Title: Mouse bone marrow-derived macrophages after engulfing heat-killed E. coli for 18 h versus unstimulated (negative-ion LC-MS)

Wild-type mouse bone marrow-derived macrophages were given heat-killed E. coli grown on uniformly 13C-labelled glucose, washed to remove uningested bacteria, and harvested 18 h later. Unstimulated macrophages from the same mice served as controls. Engulfed bacteria are degraded in phagolysosomes, and their carbon can be recycled into host metabolism.

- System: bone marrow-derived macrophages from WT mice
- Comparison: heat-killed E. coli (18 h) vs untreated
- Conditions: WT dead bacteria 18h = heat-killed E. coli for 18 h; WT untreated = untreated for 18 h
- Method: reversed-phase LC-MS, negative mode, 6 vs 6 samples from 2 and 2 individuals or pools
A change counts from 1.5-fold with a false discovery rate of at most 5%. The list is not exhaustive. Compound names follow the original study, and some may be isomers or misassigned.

Of 77 compounds compared, 6 were higher and 4 lower in “WT dead bacteria 18h” than in “WT untreated”.

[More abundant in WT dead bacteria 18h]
- Fructose 1,6-bisphosphate; 6.2×
- Glycerophosphoethanolamine; 2.6×
- Citric acid; 2.5×
- Sedoheptulose 1-phosphate; 2.4×
- N-Formylkynurenine; 2.2×
- Glycerol 3-phosphate; 2.1×

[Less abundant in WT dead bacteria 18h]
- Dehydroascorbic acid; 3.5×
- Inosine; 3×
- Xanthine; 2.9×
- 2-Hydroxyglutaric acid or Citramalic acid; 1.9×

Fructose 1,6-bisphosphate, citrate and glycerol 3-phosphate rise, consistent with the glycolytic shift that macrophages undergo after microbial stimulation, while inosine and xanthine fall. Because the bacteria carry 13C, part of a decrease in a metabolite measured in its unlabelled form may reflect label incorporation rather than a smaller pool. Each group's six replicates come from two mice.